Pseudomonas aeruginosa argJ Arginine biosynthesis bifunctional protein ArgJ [Q9HW04]

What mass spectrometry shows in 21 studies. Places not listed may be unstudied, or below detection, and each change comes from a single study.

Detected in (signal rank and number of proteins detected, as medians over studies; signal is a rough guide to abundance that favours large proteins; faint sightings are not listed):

• pellicle biofilm [rank 230 of 1800 (1 study)]
• cultured cells [rank 420 of 2700 (17 studies, middle half 310 to 500)]
• cultured cells (Pseudomonas aeruginosa with Pseudomonas phage WCHPA-P1) [rank 500 of 3400 (1 study)]
• cultured cells (Pseudomonas aeruginosa with Pseudomonas phage phiKZ) [rank 480 of 3000 (2 studies, 460 to 490)]
• intracellular in epithelial cells (Pseudomonas aeruginosa with Homo sapiens) [rank 970 of 4200 (1 study)]

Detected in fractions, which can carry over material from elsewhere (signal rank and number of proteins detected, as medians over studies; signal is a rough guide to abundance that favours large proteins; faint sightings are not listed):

• cultured cells, soluble fraction [rank 330 of 2200 (1 study)]
• cultured cells, membranes [rank 860 of 3600 (1 study)]

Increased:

• nutrient-replete growth vs 48 h nitrogen starvation [Pseudomonas aeruginosa UCBPP-PA14 cells in MOPS minimal medium]: 2.2× (n=4)

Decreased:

• carbenicillin (4 h) vs untreated 4 h control [Pseudomonas aeruginosa clinical isolate LESB58 grown in cation-adjusted Mueller-Hinton broth]: 1.6× (n=4)